## cybC – Cytochrome b562, Escherichia coli

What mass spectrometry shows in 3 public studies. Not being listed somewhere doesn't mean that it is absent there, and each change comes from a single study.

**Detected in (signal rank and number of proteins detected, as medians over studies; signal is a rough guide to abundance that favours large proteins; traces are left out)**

biofilm (Proteus mirabilis with Escherichia coli with Enterococcus faecalis)	no. 3900 of 5700 (1 study)

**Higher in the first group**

uropathogenic Escherichia coli CFT073 cells grown in MOPS glucose minimal medium | aerobic vs anaerobic growth, wild type | 1.8× (n=3)
Escherichia coli K-12 MG1655 cells grown in MOPS glucose minimal medium | aerobic vs anaerobic growth, wild type | 5.7× (n=3)
Escherichia coli clinical isolate FI14 cultures in LB medium | recA deletion vs wild type, both treated with ciprofloxacin | 1.5× (n=6)

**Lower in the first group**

uropathogenic Escherichia coli CFT073 cells grown in MOPS glucose minimal medium | fur deletion vs wild type, anaerobic growth | 3.7× (n=3)